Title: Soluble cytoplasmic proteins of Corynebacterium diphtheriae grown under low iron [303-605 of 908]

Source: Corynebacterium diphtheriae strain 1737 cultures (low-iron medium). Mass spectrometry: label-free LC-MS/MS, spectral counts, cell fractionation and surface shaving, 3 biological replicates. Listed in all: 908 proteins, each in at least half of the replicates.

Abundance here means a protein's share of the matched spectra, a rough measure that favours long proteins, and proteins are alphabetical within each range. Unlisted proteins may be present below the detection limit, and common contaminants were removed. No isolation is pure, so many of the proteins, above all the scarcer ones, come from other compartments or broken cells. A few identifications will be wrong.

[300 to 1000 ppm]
- ahcY, Adenosylhomocysteinase
- alaS, Alanine--tRNA ligase
- argH, Argininosuccinate lyase
- argR, Arginine repressor
- aroH, Phospho-2-dehydro-3-deoxyheptonate aldolase
- atpE, ATP synthase subunit c
- bcp, Bacterioferritin comigratory protein
- bioA, Adenosylmethionine-8-amino-7-oxononanoate aminotransferase
- bipA, 50S ribosomal subunit assembly factor BipA
- carA, Carbamoyl phosphate synthase small chain
- cas9, CRISPR-associated endonuclease Cas9
- cmk, Cytidylate kinase
- cobH, Precorrin-8X methylmutase
- cobM, Precorrin-4 C11-methyltransferase
- cspA, Cold-shock protein
- cspB, Cold shock protein B
- cstA1, Carbon starvation protein
- ctaC, Cytochrome c oxidase subunit 2
- dapD, 2,3,4,5-tetrahydropyridine-2,6-dicarboxylate N-succinyltransferase
- dapF, Diaminopimelate epimerase
- dcd, dCTP deaminase, dUMP-forming
- dcuA, Anaerobic C4-dicarboxylate transporter
- ddl, D-alanine--D-alanine ligase
- def, Peptide deformylase
- DIP0021, Putative solute-binding lipoprotein
- DIP0057, Putative phosphoprotein phosphatase
- DIP0059, FHA domain-containing protein
- DIP0106, Biotin synthase auxiliary protein
- DIP0122, Putative siderophore binding protein
- DIP0149, Uncharacterized protein
- DIP0159, Putative transferase
- DIP0162, Putative oxidoreductase, FAD-binding
- DIP0173, Putative membrane protein
- DIP0177, Putative quinone oxidoreductase
- DIP0258, SUFU domain-containing protein
- DIP0278, Putative surface-anchored membrane protein
- DIP0298, Peptidoglycan glycosyltransferase
- DIP0309, Putative membrane protein
- DIP0385, bPH_1 domain-containing protein
- DIP0397, Putative secreted protein
- DIP0427, Putative lactate dehydrogenase
- DIP0429, Putative polyprenyl diphosphate synthase component
- DIP0439, Putative membrane protein
- DIP0451, Uncharacterized protein
- DIP0466, Uncharacterized protein
- DIP0485, Putative ABC transport system integral membrane protein
- DIP0491, Putative secreted amino acid hydrolase
- DIP0496, Putative molybdate binding protein (Partial)
- DIP0513, Putative oligopeptide transport system (Integral membrane and ATP-binding proteins)
- DIP0518, Putative regulatory protein sugar kinase
- DIP0520, Putative deacetylase
- DIP0535, Putative sugar ABC transport system membrane protein
- DIP0569, tRNA threonylcarbamoyladenosine biosynthesis protein TsaE
- DIP0571, Putative secreted protein
- DIP0610, Putative ABC transport system secreted protein
- DIP0619, Diphtheria toxin repressor
- DIP0638, Adenosine deaminase
- DIP0639, Primosomal protein
- DIP0648, Uncharacterized protein
- DIP0653, DUF3151 domain-containing protein
- DIP0656, Putative transcriptional regulatory protein
- DIP0657, Acyl-CoA carboxylase subunit epsilon
- DIP0679, TIGR03089 family protein
- DIP0680, LytR family transcriptional regulator
- DIP0687, Putative phosphomannomutase
- DIP0701, HAD family hydrolase
- DIP0704, FA_desaturase domain-containing protein
- DIP0724, Putative membrane transport protein
- DIP0729, Hydrolase
- DIP0730, Endopeptidase La
- DIP0732, Uncharacterized protein
- DIP0737, Putative membrane protein
- DIP0762, Methyltransferase type 11 domain-containing protein
- DIP0774, Uncharacterized protein
- DIP0783, DUF3071 domain-containing protein
- DIP0788, Putative oxidoreductase
- DIP0821, Uncharacterized protein
- DIP0826, Putative sulfite synthesis related protein
- DIP0833, Putative succinate-semialdehyde dehydrogenase
- DIP0854, Putative two component system response regulator
- DIP0857, Putative molybdopterin biosynthesis protein
- DIP0862, UTP--glucose-1-phosphate uridylyltransferase
- DIP0873, Uncharacterized protein
- DIP0881, Secreted protein
- DIP0892, Glyceraldehyde-3-phosphate dehydrogenase
- DIP0933, Uncharacterized protein
- DIP0959, Putative peptide ABC transport system ATP-binding protein
- DIP0974, Putative aminotransferase
- DIP0983, Cytokinin riboside 5'-monophosphate phosphoribohydrolase
- DIP0988, Putative macrolide resistance protein
- DIP0993, Putative methyltransferase
- DIP1009, Uncharacterized protein
- DIP1031, Putative iron-sulfur protein
- DIP1032, Putative oxididoreductase subunit
- DIP1058, Thiamine_BP domain-containing protein
- DIP1095, Conserved hypothetical integral membrane protein
- DIP1112, Putative hydrolase, FAA-family
- DIP1157, DoxX family protein
- DIP1177, Tetratricopeptide repeat protein
- DIP1183, Putative membrane protein
- DIP1184, Putative secreted protein
- DIP1195, Pseudouridine synthase
- DIP1202, Hydrolase_4 domain-containing protein
- DIP1208, Putative secreted protein
- DIP1216, Methyltransf_25 domain-containing protein
- DIP1250, M18 family aminopeptidase
- DIP1281, Putative invasion protein
- DIP1291, Putative nitrogen fixation protein NifU-related protein
- DIP1313, Nucleotide-binding protein DIP1313
- DIP1354, Putative membrane protein
- DIP1378, Probable transcriptional regulatory protein DIP1378
- DIP1389, Putative secreted protein
- DIP1390, Putative secreted protein
- DIP1393, Peptide-methionine (R)-S-oxide reductase
- DIP1402, DUF4193 domain-containing protein
- DIP1409, DUF3039 domain-containing protein
- DIP1422, Putative membrane protein
- DIP1427, Putative sugar related operon transcriptional regulator (PTS system)
- DIP1459, YCII domain-containing protein
- DIP1469, Putative nucleoside hydrolase
- DIP1494, Putative glutathione reductase
- DIP1501, Putative membrane protein
- DIP1549, Uncharacterized protein
- DIP1570, Putative secreted protein
- DIP1621, Putative secreted protein
- DIP1651, SMI1_KNR4 domain-containing protein
- DIP1680, GTP cyclohydrolase 1 type 2 homolog
- DIP1686, DUF3052 domain-containing protein
- DIP1693, Putative N-acetylglucosamine related protein
- DIP1698, Putative thiamine biosynthesis related protein
- DIP1705, Putative secreted protein
- DIP1707, Putative membrane protein
- DIP1725, Putative long-chain-fatty-acid-CoA ligase
- DIP1726, 4-alpha-glucanotransferase
- DIP1728, Putative peptidase
- DIP1744, Putative prolyl aminopeptidase
- DIP1768, Uncharacterized protein
- DIP1785, Mur ligase family protein
- DIP1794, Uncharacterized protein
- DIP1795, Putative exported protein
- DIP1797, DSBA domain-containing protein
- DIP1802, Acyl-CoA thioesterase
- DIP1811, Putative zinc-binding dehydrogenase
- DIP1841, ABM domain-containing protein
- DIP1842, Putative membrane protein
- DIP1852, Lactamase_B domain-containing protein
- DIP1856, DUF2017 domain-containing protein
- DIP1858, Nicotinate phosphoribosyltransferase
- DIP1866, Ferritin
- DIP1885, Putative ABC transport system permease protein
- DIP1886, Putative ABC transport system ATP-binding protein
- DIP1888, Corrinoid adenosyltransferase
- DIP1918, DUF3073 domain-containing protein
- DIP1925, Glutathione peroxidase
- DIP1958, Putative DNA-binding protein
- DIP1961, Uncharacterized protein
- DIP1970, SpoU rRNA Methylase family protein
- DIP1974, Putative CarD-like transcriptional factor
- DIP1979, Carbonic anhydrase
- DIP1995, Putative membrane protein
- DIP1999, Dihydropteroate synthase
- DIP2013, Putative surface-anchored fimbrial subunit
- DIP2030, Putative NAD(P)H-dependent reductase
- DIP2066, Putative surface-anchored fimbrial associated protein
- DIP2069, Putative secreted protein
- DIP2079, Putative oxidoreductase
- DIP2121, PAS domain S-box protein
- DIP2133, Putative conserved membrane protein
- DIP2192, Putative exported protein
- DIP2212, Type I-E CRISPR-associated protein Cas6/Cse3/CasE
- DIP2226, Probable surface-anchored fimbrial subunit
- DIP2242, Septum_form domain-containing protein
- DIP2249, Putative nitric-oxide reductase
- DIP2253, DUF5926 domain-containing protein
- DIP2262, Putative oxidoreductase
- DIP2265, Coil containing protein
- DIP2267, Putative two component system response regulator protein
- DIP2285, Putative cation transport protein
- DIP2287, Putative integral membrane transport protein
- DIP2294, Peptidoglycan glycosyltransferase
- DIP2296, Putative MarR-family transcriptional regulator
- DIP2298, Putative oxidoreductase
- DIP2319, Superoxide dismutase
- DIP2336, Phosphoenolpyruvate--glycerone phosphotransferase
- DIP2346, UPF0371 protein DIP2346
- DIP2364, Uncharacterized protein
- dnaJ2, Chaperone protein DnaJ 2
- dnaN, Beta sliding clamp
- dut, Deoxyuridine 5'-triphosphate nucleotidohydrolase
- era, GTPase Era
- etfA, Electron transfer flavoprotein alpha-subunit
- ffh, Signal recognition particle protein
- fhs, Formate--tetrahydrofolate ligase
- folE, GTP cyclohydrolase 1
- ftsY, Signal recognition particle receptor FtsY
- galE, UDP-glucose 4-epimerase
- galK, Galactokinase
- galT, Galactose-1-phosphate uridylyltransferase
- gatC, Aspartyl/glutamyl-tRNA(Asn/Gln) amidotransferase subunit C
- gbsA, Betaine aldehyde dehydrogenase
- glf, UDP-galactopyranose mutase
- glgE, Alpha-1,4-glucan:maltose-1-phosphate maltosyltransferase
- glgX, Glycogen operon protein
- glk, Glucose kinase
- glmM, Phosphoglucosamine mutase
- glmU, Bifunctional protein GlmU
- glnB, Nitrogen regulatory protein
- gpsA, Glycerol-3-phosphate dehydrogenase [NAD(P)+]
- gyrB, DNA gyrase subunit B
- hemB, Delta-aminolevulinic acid dehydratase
- hemL, Glutamate-1-semialdehyde 2,1-aminomutase
- hisA, 1-(5-phosphoribosyl)-5-[(5-phosphoribosylamino)methylideneamino] imidazole-4-carboxamide isomerase
- hisC, Histidinol-phosphate aminotransferase
- hisD, Histidinol dehydrogenase
- hisE, Phosphoribosyl-ATP pyrophosphatase
- hisF, Imidazole glycerol phosphate synthase subunit HisF
- hisG, ATP phosphoribosyltransferase
- hisS, Histidine--tRNA ligase
- hpt, Hypoxanthine phosphoribosyltransferase
- HtaA, Putative membrane protein
- HtaB, Membrane protein
- ilvC, Ketol-acid reductoisomerase (NADP(+))
- ilvE, Branched-chain-amino-acid aminotransferase
- irp6B, Membrane protein permease Irp6B
- irp6C, ATP-binding protein Irp6C
- ldh, L-lactate dehydrogenase
- lepA, Elongation factor 4
- leuB, 3-isopropylmalate dehydrogenase
- leuS, Leucine--tRNA ligase
- lexA, LexA repressor
- lldP, L-lactate permease
- menD, 2-succinyl-5-enolpyruvyl-6-hydroxy-3-cyclohexene-1-carboxylate synthase
- metG, Methionine--tRNA ligase
- metK, S-adenosylmethionine synthase
- mltG, Endolytic murein transglycosylase
- mmdA, Methylmalonyl-CoA decarboxylase, alpha-subunit
- mqo, Probable malate:quinone oxidoreductase
- msrA, Peptide methionine sulfoxide reductase MsrA
- murA, UDP-N-acetylglucosamine 1-carboxyvinyltransferase
- murE, UDP-N-acetylmuramoyl-L-alanyl-D-glutamate--2,6-diaminopimelate ligase
- murF, UDP-N-acetylmuramoyl-tripeptide--D-alanyl-D-alanine ligase
- murG, UDP-N-acetylglucosamine--N-acetylmuramyl-(pentapeptide) pyrophosphoryl-undecaprenol N-acetylglucosamine transferase
- nagB, Glucosamine-6-phosphate deaminase
- nrdF1, Ribonucleoside-diphosphate reductase subunit beta
- nrdF2, Ribonucleoside-diphosphate reductase
- nusA, Transcription termination/antitermination protein NusA
- pat, Aromatic amino acid aminotransferase
- pccB, Propionyl-CoA carboxylase complex B subunit
- pccB2, Propionyl-CoA carboxylase beta chain 2
- pgl, 6-phosphogluconolactonase
- pgm, Phosphoglucomutase (alpha-D-glucose-1,6-bisphosphate-dependent)
- pheS, Phenylalanine--tRNA ligase alpha subunit
- pheT, Phenylalanine--tRNA ligase beta subunit
- pknA, Non-specific serine/threonine protein kinase
- pknB, Non-specific serine/threonine protein kinase
- prfB, Peptide chain release factor 2
- proC, Pyrroline-5-carboxylate reductase
- ptsG, PTS system, glucose-specific IIABC component
- purC, Phosphoribosylaminoimidazole-succinocarboxamide synthase
- purD, Phosphoribosylamine--glycine ligase
- purE, N5-carboxyaminoimidazole ribonucleotide mutase
- purF, Amidophosphoribosyltransferase
- pycB, Pyruvate carboxylase subunit B
- pyrE, Orotate phosphoribosyltransferase
- pyrH, Uridylate kinase
- pyrR, Bifunctional protein PyrR
- qcrA, Cytochrome bc1 complex Rieske iron-sulfur subunit
- qcrB, Cytochrome bc1 complex cytochrome b subunit
- rbpA, RNA polymerase-binding protein RbpA
- recA, Protein RecA
- ribA, Riboflavin biosynthesis protein RibBA
- ribH, 6,7-dimethyl-8-ribityllumazine synthase
- rimM, Ribosome maturation factor RimM
- rph, Ribonuclease PH
- rplA, Large ribosomal subunit protein uL1
- rplM, Large ribosomal subunit protein uL13
- rplN, Large ribosomal subunit protein uL14
- rplR, Large ribosomal subunit protein uL18
- rplS, Large ribosomal subunit protein bL19
- rplU, Large ribosomal subunit protein bL21
- rplW, Large ribosomal subunit protein uL23
- rplY, Large ribosomal subunit protein bL25
- rpmE2, Large ribosomal subunit protein bL31B
- rpmF, Large ribosomal subunit protein bL32
- rpmG, Large ribosomal subunit protein bL33
- rpoZ, DNA-directed RNA polymerase subunit omega
- rpsK, Small ribosomal subunit protein uS11
- rpsN, Small ribosomal subunit protein uS14
- rpsO, Small ribosomal subunit protein uS15
- rsfS, Ribosomal silencing factor RsfS
- rsmH, Ribosomal RNA small subunit methyltransferase H
- secD, Protein translocase subunit SecD
- sepF, Cell division protein SepF
- serA, D-3-phosphoglycerate dehydrogenase
- sigA, RNA polymerase sigma factor SigA
- slpA, Surface layer protein A
- ssb1, Single-stranded DNA-binding protein
- tgt, Queuine tRNA-ribosyltransferase
- thrB, Homoserine kinase
- thyA, Thymidylate synthase
- trmB, tRNA (guanine-N(7)-)-methyltransferase
- trpS, Tryptophan--tRNA ligase
- trxA, Thioredoxin